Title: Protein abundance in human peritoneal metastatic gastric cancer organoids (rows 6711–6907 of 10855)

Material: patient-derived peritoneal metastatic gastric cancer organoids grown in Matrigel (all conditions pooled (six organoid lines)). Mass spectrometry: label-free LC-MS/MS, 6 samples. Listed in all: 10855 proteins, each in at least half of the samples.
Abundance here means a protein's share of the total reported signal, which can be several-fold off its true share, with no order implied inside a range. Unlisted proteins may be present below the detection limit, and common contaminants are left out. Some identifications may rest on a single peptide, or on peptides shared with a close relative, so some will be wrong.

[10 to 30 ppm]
{"gene": "A2ML1", "name": "Alpha-2-macroglobulin-like protein 1"}
{"gene": "ABRAXAS1", "name": "BRCA1-A complex subunit Abraxas 1"}
{"gene": "ACAD11", "name": "Acyl-CoA dehydrogenase family member 11"}
{"gene": "ACP3", "name": "Prostatic acid phosphatase"}
{"gene": "AJUBA", "name": "LIM domain-containing protein ajuba"}
{"gene": "AMMECR1", "name": "Nuclear protein AMMECR1"}
{"gene": "ANKRD13A", "name": "Ankyrin repeat domain-containing protein 13A"}
{"gene": "ANXA9", "name": "Annexin A9"}
{"gene": "ARG2", "name": "Arginase-2, mitochondrial"}
{"gene": "ARVCF", "name": "Splicing regulator ARVCF"}
{"gene": "ASAP2", "name": "Arf-GAP with SH3 domain, ANK repeat and PH domain-containing protein 2"}
{"gene": "ATP13A3", "name": "Polyamine-transporting ATPase 13A3"}
{"gene": "ATXN7L3B", "name": "Ataxin-7-like protein 3B"}
{"gene": "B3GALT6", "name": "Beta-1,3-galactosyltransferase 6"}
{"gene": "BAG4", "name": "BAG family molecular chaperone regulator 4"}
{"gene": "BLOC1S5", "name": "Biogenesis of lysosome-related organelles complex 1 subunit 5"}
{"gene": "BRPF1", "name": "Peregrin"}
{"gene": "BUB1B", "name": "Mitotic checkpoint serine/threonine-protein kinase BUB1 beta"}
{"gene": "CCDC85C", "name": "Coiled-coil domain-containing protein 85C"}
{"gene": "CCDC88A", "name": "Girdin"}
{"gene": "CDCA7L", "name": "Cell division cycle-associated 7-like protein"}
{"gene": "CENPF", "name": "Centromere protein F"}
{"gene": "CERS5", "name": "Ceramide synthase 5"}
{"gene": "CHCHD5", "name": "Coiled-coil-helix-coiled-coil-helix domain-containing protein 5"}
{"gene": "CKAP2", "name": "Cytoskeleton-associated protein 2"}
{"gene": "CLDN7", "name": "Claudin-7"}
{"gene": "CMC4", "name": "Cx9C motif-containing protein 4"}
{"gene": "CRCP", "name": "DNA-directed RNA polymerase III subunit RPC9"}
{"gene": "CRTC2", "name": "CREB-regulated transcription coactivator 2"}
{"gene": "CTDSPL", "name": "CTD small phosphatase-like protein"}
{"gene": "DDC", "name": "Aromatic-L-amino-acid decarboxylase"}
{"gene": "DHDDS", "name": "Dehydrodolichyl diphosphate synthase complex subunit DHDDS"}
{"gene": "DNAJC17", "name": "DnaJ homolog subfamily C member 17"}
{"gene": "DPY19L3", "name": "Protein C-mannosyl-transferase DPY19L3"}
{"gene": "ENTPD4", "name": "Ectonucleoside triphosphate diphosphohydrolase 4"}
{"gene": "EXOG", "name": "Nuclease EXOG, mitochondrial"}
{"gene": "FBXO28", "name": "F-box only protein 28"}
{"gene": "FCHSD1", "name": "F-BAR and double SH3 domains protein 1"}
{"gene": "GSE1", "name": "Genetic suppressor element 1"}
{"gene": "GTF2A1", "name": "Transcription initiation factor IIA subunit 1"}
{"gene": "GTPBP3", "name": "5-taurinomethyluridine-[tRNA] synthase subunit GTPB3, mitochondrial"}
{"gene": "GUCY2C", "name": "Guanylyl cyclase C"}
{"gene": "HDAC4", "name": "Histone deacetylase 4"}
{"gene": "HDGFL3", "name": "Hepatoma-derived growth factor-related protein 3"}
{"gene": "HIRIP3", "name": "HIRA-interacting protein 3"}
{"gene": "HLX", "name": "H2.0-like homeobox protein"}
{"gene": "HPF1", "name": "Histone PARylation factor 1"}
{"gene": "HPS5", "name": "BLOC-2 complex member HPS5"}
{"gene": "HSD11B2", "name": "11-beta-hydroxysteroid dehydrogenase type 2"}
{"gene": "IRAK4", "name": "Interleukin-1 receptor-associated kinase 4"}
{"gene": "ITPR2", "name": "Inositol 1,4,5-trisphosphate-gated calcium channel ITPR2"}
{"gene": "KANSL3", "name": "KAT8 regulatory NSL complex subunit 3"}
{"gene": "KCTD9", "name": "BTB/POZ domain-containing protein KCTD9"}
{"gene": "KHNYN", "name": "Protein KHNYN"}
{"gene": "LOXL4", "name": "Lysyl oxidase homolog 4"}
{"gene": "MAN2A2", "name": "Alpha-mannosidase 2x"}
{"gene": "MAP4K3", "name": "Mitogen-activated protein kinase kinase kinase kinase 3"}
{"gene": "MAZ", "name": "Myc-associated zinc finger protein"}
{"gene": "MED22", "name": "Mediator of RNA polymerase II transcription subunit 22"}
{"gene": "MGA", "name": "MAX gene-associated protein"}
{"gene": "MPLKIP", "name": "M-phase-specific PLK1-interacting protein"}
{"gene": "MREG", "name": "Melanoregulin"}
{"gene": "MTMR9", "name": "Myotubularin-related protein 9"}
{"gene": "MYPN", "name": "Myopalladin"}
{"gene": "N4BP2L2", "name": "NEDD4-binding protein 2-like 2"}
{"gene": "NOXO1", "name": "NADPH oxidase organizer 1"}
{"gene": "NUDT4B", "name": "Diphosphoinositol polyphosphate phosphohydrolase NUDT4B"}
{"gene": "PCSK1N", "name": "ProSAAS"}
{"gene": "PLCXD1", "name": "PI-PLC X domain-containing protein 1"}
{"gene": "PPP1R9B", "name": "Neurabin-2"}
{"gene": "PROM2", "name": "Prominin-2"}
{"gene": "PTS", "name": "6-pyruvoyl tetrahydrobiopterin synthase"}
{"gene": "RAB3IP", "name": "Rab-3A-interacting protein"}
{"gene": "RALGAPA1", "name": "Ral GTPase-activating protein subunit alpha-1"}
{"gene": "RALGDS", "name": "Ral guanine nucleotide dissociation stimulator"}
{"gene": "RC3H1", "name": "Roquin-1"}
{"gene": "RERE", "name": "Arginine-glutamic acid dipeptide repeats protein"}
{"gene": "RFX5", "name": "DNA-binding protein RFX5"}
{"gene": "RPAP2", "name": "Putative RNA polymerase II subunit B1 CTD phosphatase RPAP2"}
{"gene": "SERPINA3", "name": "Alpha-1-antichymotrypsin"}
{"gene": "SEZ6L2", "name": "Seizure 6-like protein 2"}
{"gene": "SHCBP1", "name": "SHC SH2 domain-binding protein 1"}
{"gene": "SIRT7", "name": "NAD-dependent protein deacetylase sirtuin-7"}
{"gene": "SLC9A3", "name": "Sodium/hydrogen exchanger 3"}
{"gene": "SMARCA2", "name": "SWI/SNF-related matrix-associated actin-dependent regulator of chromatin subfamily A member 2"}
{"gene": "ST6GALNAC4", "name": "Alpha-N-acetyl-neuraminyl-2,3-beta-galactosyl-1,3-N-acetyl-galactosaminide alpha-2,6-sialyltransferase"}
{"gene": "STIM2", "name": "Stromal interaction molecule 2"}
{"gene": "STK38L", "name": "Serine/threonine-protein kinase 38-like"}
{"gene": "TACC3", "name": "Transforming acidic coiled-coil-containing protein 3"}
{"gene": "TGIF1", "name": "Homeobox protein TGIF1"}
{"gene": "THAP12", "name": "52 kDa repressor of the inhibitor of the protein kinase"}
{"gene": "TLK1", "name": "Serine/threonine-protein kinase tousled-like 1"}
{"gene": "TMEM102", "name": "Transmembrane protein 102"}
{"gene": "TMEM222", "name": "Transmembrane protein 222"}
{"gene": "TNFRSF21", "name": "Tumor necrosis factor receptor superfamily member 21"}
{"gene": "TOMM40L", "name": "Mitochondrial import receptor subunit TOM40B"}
{"gene": "TRIM11", "name": "E3 ubiquitin-protein ligase TRIM11"}
{"gene": "TSC22D4", "name": "TSC22 domain family protein 4"}
{"gene": "TTC7A", "name": "Tetratricopeptide repeat protein 7A"}
{"gene": "UROS", "name": ""}
{"gene": "USP28", "name": "Ubiquitin carboxyl-terminal hydrolase 28"}
{"gene": "USP32", "name": "Ubiquitin carboxyl-terminal hydrolase 32"}
{"gene": "VPS37C", "name": "Vacuolar protein sorting-associated protein 37C"}
{"gene": "VWA3B", "name": "von Willebrand factor A domain-containing protein 3B"}
{"gene": "ZFYVE1", "name": "Zinc finger FYVE domain-containing protein 1"}

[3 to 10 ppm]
{"gene": "ABHD4", "description": "(Lyso)-N-acylphosphatidylethanolamine lipase"}
{"gene": "ACYP2", "description": "Acylphosphatase-2"}
{"gene": "ALG14", "description": "UDP-N-acetylglucosamine transferase subunit ALG14"}
{"gene": "ANKRD31", "description": "Ankyrin repeat domain-containing protein 31"}
{"gene": "ANKRD52", "description": "Serine/threonine-protein phosphatase 6 regulatory ankyrin repeat subunit C"}
{"gene": "AP4M1", "description": "AP-4 complex subunit mu-1"}
{"gene": "ARID4A", "description": "AT-rich interactive domain-containing protein 4A"}
{"gene": "ASNSD1", "description": "Asparagine synthetase domain-containing protein 1"}
{"gene": "ATP10B", "description": "Phospholipid-transporting ATPase VB"}
{"gene": "ATP2A1", "description": "Sarcoplasmic/endoplasmic reticulum calcium ATPase 1"}
{"gene": "BRAF", "description": "Serine/threonine-protein kinase B-raf"}
{"gene": "BTD", "description": "Biotinidase"}
{"gene": "C1orf174", "description": "UPF0688 protein C1orf174"}
{"gene": "C5orf22", "description": "UPF0489 protein C5orf22"}
{"gene": "C5orf24", "description": "UPF0461 protein C5orf24"}
{"gene": "CACNA1F", "description": "Voltage-dependent L-type calcium channel subunit alpha-1F"}
{"gene": "CDHR2", "description": "Cadherin-related family member 2"}
{"gene": "CENPE", "description": "Centromere-associated protein E"}
{"gene": "CLASRP", "description": "CLK4-associating serine/arginine rich protein"}
{"gene": "CLDND1", "description": "Claudin domain-containing protein 1"}
{"gene": "COX18", "description": "Cytochrome c oxidase assembly protein COX18, mitochondrial"}
{"gene": "DCAF6", "description": "DDB1- and CUL4-associated factor 6"}
{"gene": "DENND1A", "description": "DENN domain-containing protein 1A"}
{"gene": "DHRSX", "description": "Polyprenol dehydrogenase"}
{"gene": "DIAPH3", "description": "Protein diaphanous homolog 3"}
{"gene": "DZIP3", "description": "E3 ubiquitin-protein ligase DZIP3"}
{"gene": "EAF1", "description": "ELL-associated factor 1"}
{"gene": "EPHB2", "description": "Ephrin type-B receptor 2"}
{"gene": "FAM118B", "description": "Protein FAM118B"}
{"gene": "FBN1", "description": "Fibrillin-1"}
{"gene": "FBXL12", "description": "F-box/LRR-repeat protein 12"}
{"gene": "FTCDNL1", "description": "Formiminotransferase N-terminal subdomain-containing protein"}
{"gene": "GPC4", "description": "Glypican-4"}
{"gene": "GRB10", "description": "Growth factor receptor-bound protein 10"}
{"gene": "GVINP1", "description": "Interferon-induced very large GTPase 1"}
{"gene": "HEATR5A", "description": "HEAT repeat-containing protein 5A"}
{"gene": "HEPH", "description": "Hephaestin"}
{"gene": "ICE2", "description": "Little elongation complex subunit 2"}
{"gene": "IFT172", "description": "Intraflagellar transport protein 172 homolog"}
{"gene": "INSIG2", "description": "Insulin-induced gene 2 protein"}
{"gene": "JPH1", "description": "Junctophilin-1"}
{"gene": "KIF13A", "description": "Kinesin-like protein KIF13A"}
{"gene": "MATN3", "description": "Matrilin-3"}
{"gene": "MKLN1", "description": "Muskelin"}
{"gene": "MRM2", "description": "rRNA methyltransferase 2, mitochondrial"}
{"gene": "MT-CO3", "description": "Cytochrome c oxidase subunit 3"}
{"gene": "MTMR3", "description": "Phosphatidylinositol-3,5-bisphosphate 3-phosphatase MTMR3"}
{"gene": "NGLY1", "description": "Peptide-N(4)-(N-acetyl-beta-glucosaminyl)asparagine amidase"}
{"gene": "NHEJ1", "description": "Non-homologous end-joining factor 1"}
{"gene": "ODAD4", "description": "Outer dynein arm-docking complex subunit 4"}
{"gene": "OPHN1", "description": "Oligophrenin-1"}
{"gene": "PAIP2", "description": "Polyadenylate-binding protein-interacting protein 2"}
{"gene": "PCBP4", "description": "Poly(rC)-binding protein 4"}
{"gene": "PCF11", "description": "Pre-mRNA cleavage complex 2 protein Pcf11"}
{"gene": "PCNT", "description": "Pericentrin"}
{"gene": "PEX19", "description": "Peroxisomal biogenesis factor 19"}
{"gene": "PHC3", "description": "Polyhomeotic-like protein 3"}
{"gene": "PHF10", "description": "PHD finger protein 10"}
{"gene": "PKMYT1", "description": "Membrane-associated tyrosine- and threonine-specific cdc2-inhibitory kinase"}
{"gene": "PRDM2", "description": "PR domain zinc finger protein 2"}
{"gene": "R3HDM1", "description": "R3H domain-containing protein 1"}
{"gene": "RAB11A", "description": "Ras-related protein Rab-11A"}
{"gene": "RAB11FIP4", "description": "Rab11 family-interacting protein 4"}
{"gene": "RAB17", "description": "Ras-related protein Rab-17"}
{"gene": "RABL2B", "description": "Rab-like protein 2B"}
{"gene": "RASAL2", "description": "Ras GTPase-activating protein nGAP"}
{"gene": "RAVER2", "description": "Ribonucleoprotein PTB-binding 2"}
{"gene": "RIPK4", "description": "Receptor-interacting serine/threonine-protein kinase 4"}
{"gene": "RUBCN", "description": "Run domain Beclin-1-interacting and cysteine-rich domain-containing protein"}
{"gene": "SAPCD2", "description": "Suppressor APC domain-containing protein 2"}
{"gene": "SASS6", "description": "Spindle assembly abnormal protein 6 homolog"}
{"gene": "SELENOW", "description": "Selenoprotein W"}
{"gene": "SLC37A1", "description": "Glucose-6-phosphate exchanger SLC37A1"}
{"gene": "SPATA31H1", "description": "Spermatogenesis-associated protein 31H1"}
{"gene": "SPC25", "description": "Kinetochore protein Spc25"}
{"gene": "SPDL1", "description": "Protein Spindly"}
{"gene": "SRGAP1", "description": "SLIT-ROBO Rho GTPase-activating protein 1"}
{"gene": "STK32C", "description": "Serine/threonine-protein kinase 32C"}
{"gene": "STXBP5", "description": "Syntaxin-binding protein 5"}
{"gene": "TAPT1", "description": "Transmembrane anterior posterior transformation protein 1 homolog"}
{"gene": "TCEAL3", "description": "Transcription elongation factor A protein-like 3"}
{"gene": "TDP1", "description": "Tyrosyl-DNA phosphodiesterase 1"}
{"gene": "TDRD3", "description": "Tudor domain-containing protein 3"}
{"gene": "TFEB", "description": "Transcription factor EB"}
{"gene": "TRAF3IP2", "description": "E3 ubiquitin ligase TRAF3IP2"}
{"gene": "TRIP6", "description": "Thyroid receptor-interacting protein 6"}
{"gene": "TSPAN9", "description": "Tetraspanin-9"}
{"gene": "UBR3", "description": "E3 ubiquitin-protein ligase UBR3"}
{"gene": "UNK", "description": "RING finger protein unkempt homolog"}
{"gene": "VPS26C", "description": "Vacuolar protein sorting-associated protein 26C"}
{"gene": "VPS54", "description": "Vacuolar protein sorting-associated protein 54"}
{"gene": "XPA", "description": "DNA repair protein complementing XP-A cells"}